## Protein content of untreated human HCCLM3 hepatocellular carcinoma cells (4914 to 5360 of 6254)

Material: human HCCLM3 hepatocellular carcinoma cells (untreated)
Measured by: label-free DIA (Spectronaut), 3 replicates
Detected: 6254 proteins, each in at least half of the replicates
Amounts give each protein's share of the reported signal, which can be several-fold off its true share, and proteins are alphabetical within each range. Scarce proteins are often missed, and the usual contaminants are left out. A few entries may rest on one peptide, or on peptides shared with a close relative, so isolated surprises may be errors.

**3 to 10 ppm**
ABHD16A; ABHD4; ABHD5; ABRAXAS1; ACBD6; ACP2; ACSS2; ACVR1; ADAM8; ADNP2; AKAP17A; AKT1; ALG8.
AMBRA1; ANAPC5; ANKRD28; ANTXR2; AP1S3; APTX; ARFRP1; ARHGAP27; ARHGAP4; ARHGEF17; ARHGEF5; ARL4C; ARMC6.
ARRDC1; ASB3; ATE1; ATG5; ATP7A; BCAP29; BCKDK; BCL10; BEND3; BICD2; BLOC1S1; BLOC1S2; BLOC1S3.
BPHL; BPTF; BRAF; BRD3; BRD7; BSDC1; C1GALT1; C2CD2; C2CD5; C8orf82; CACUL1; CADPS2; CAMSAP3.
CBX8; CC2D1A; CCDC12; CCDC167; CCDC43; CCDC86; CCDC88A; CCNL1; CCNY; CDCA3; CEP131; CEP192; CEP97.
CHAC2; CHCHD4; CHD2; CHEK2; CIAPIN1; CIB1; CLIC3; CLK3; CLN6; CMC1; CNEP1R1; COG1; COG2.
COG4; COMMD1; COMMD6; COMMD8; COPS7A; COQ8A; CRYL1; CSRP1; CTCF; CTDSPL2; CTU1; CUL4A; DAXX.
DCP1A; DDC; DDHD1; DDHD2; DDI2; DGLUCY; DHRS1; DHX29; DHX35; DHX40; DNAJC17; DNAJC3; DNASE1L1.
DPH5; DPY19L4; DYNC2I2; EEIG1; EFR3A; EGLN1; ELMO1; ELP6; ENTPD6; EOGT; EP400; EPN2; EPN3.
EPS15; EPS15L1; ERC1; ERCC4; EREG; ERICH1; FAM120B; FAM3A; FAM89A; FARP2; FBXL18; FBXL20; FCF1.
FGD6; FIG4; FIRRM; FKRP; FN3K; FNBP1; FNBP4; FNTB; FOSL2; FRYL; FTSJ1; GABPB1; GALNT5.
GAMT; GAN; GBA2; GEMIN2; GGA1; GGT1; GINS4; GNPAT; GNPDA2; GORAB; GORASP1; GPX2; GSTCD.
HAUS4; HDAC3; HEATR5A; HMG20A; HMGN5; HPF1; HPS5; HSD17B2; IBA57; ICA1; IFITM3; IFT56; IL1B.
INCENP; INTS10; INTS14; IPO13; IRF2; ISG20L2; JAK3; KANK2; KAT7; KCMF1; KIAA0319L; KIF14; KIF15.
KIF2C; KITLG; KLC4; KPTN; LAMA5; LMF1; LPIN2; LRP10; LRRC20; LTN1; LYRM7; MAGEC2; MAN2A2.
MAN2B1; MAN2B2; MANBA; MAP3K3; MAP4K3; MAST3; MASTL; MAU2; MCM3AP; MED16; MED22; MED6; MED7.
MELK; METTL5; MGAT1; MGME1; MICAL3; MIEF1; MIOS; MIPEP; MKI67; MLLT1; MLST8; MOCOS; MON1B.
MOSPD2; MRPL14; MRPL32; MRPL33; MRPL51; MRPL54; MRPS18C; MTG1; MTG2; MTMR14; MTMR6; MUC5AC; MXRA7.
MYO9B; NAA35; NADSYN1; NAF1; NANP; NARF; NCAPD3; NDFIP1; NEDD1; NELFE; NFIX; NID1; NIPBL.
NISCH; NMRAL1; NOL10; NOL7; NR2C2; NR2F6; NUBPL; NUP35; NXT1; OBSL1; OGFOD1; OPTN; OSBPL10.
OXR1; PAIP2; PALS1; PARG; PARS2; PCCB; PDE4DIP; PDHX; PDPK1; PEX1; PEX13; PHF10; PHF3.
PHLDA2; PHYHIPL; PIGG; PIGL; PIGQ; PIP5K1A; PLCD3; PLD1; PLXNA1; PLXNA2; PMS2; PNMA1; POGLUT2.
POLR2J; POLR3A; POMGNT1; PPP1R12C; PPP1R21; PPP2R1B; PPP2R5B; PPP3CB; PRCC; PREPL; PRKAB2; PRKAR1B; PRKD3.
PSME3IP1; PTPRA; PTPRF; PTPRJ; PXDNL; PXK; Q6ZSR9 (Uncharacterized protein FLJ45252); QPCTL; QSOX1; R3HCC1; RAB24; RAB9A; RABEP1.
RABEPK; RAD51C; RAF1; RALGAPA2; RANBP10; RANBP9; RBKS; RBM15B; RBM45; RBM4B; RELB; RHPN2; RICTOR.
RIOX1; RIPK1; RNF14; RNF170; RPAP1; RPF1; RPP38; RRAS2; RRP15; RRP8; RSBN1L; RTF2; RTN4IP1.
RXRA; SCAF11; SCLY; SCRN3; SDE2; SDF2; SDHAF2; SFSWAP; SFXN5; SH3BP4; SH3KBP1; SHFL; SHOC2.
SIAE; SLC15A4; SLC17A5; SLC19A3; SLC20A2; SLC25A16; SLC25A19; SLC27A3; SLC30A5; SLC35A3; SLC35B1; SLC4A4; SMAD4.
SMAD5; SMARCAL1; SMG1; SMPDL3A; SMUG1; SNIP1; SORBS3; SP1; SPEN; SPON2; SRBD1; SSH1; STING1.
STON2; STXBP5; SURF2; SYNE3; SYTL4; TACC2; TBC1D16; TBC1D22A; TBC1D8B; TCF25; TECPR1; TGFBI; TGFBRAP1.
TM4SF18; TMBIM6; TMED1; TMEM120B; TMEM126B; TMEM135; TMEM35B; TMEM9B; TMUB2; TP53; TP53I3; TRIM2; TRIM26.
TRIM72; TRMT1L; TRMT61B; TRUB2; TSPAN8; TSPYL1; TSPYL2; TTC5; TTI2; TUT1; TXNDC15; TXNL4A; TYW1B/TYW1.
TYW5; UBE2J1; UBE2L6; UEVLD; UGCG; UGT1A3; USP13; USP16; USP34; UVRAG; VIL1; VIPAS39; VPS13D.
VPS33B; VPS52; VRK3; WDR6; WDR89; WLS; WWP2; XPO6; XRCC4; XYLB; YBEY; ZFC3H1; ZFYVE27.
ZMIZ1; ZMYM2; ZNF579; ZNRF2; ZRANB2.